# Sus scrofa XP_005663205.1, 4-trimethylaminobutyraldehyde dehydrogenase isoform X1

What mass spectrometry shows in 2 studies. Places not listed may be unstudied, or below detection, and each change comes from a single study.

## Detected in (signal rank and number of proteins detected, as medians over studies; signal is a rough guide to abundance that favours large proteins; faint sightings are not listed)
- muscle satellite cells — rank 510 of 2700 (1 study)
- heart — rank 560 of 1700 (1 study)
- skeletal muscle — rank 570 of 1400 (1 study)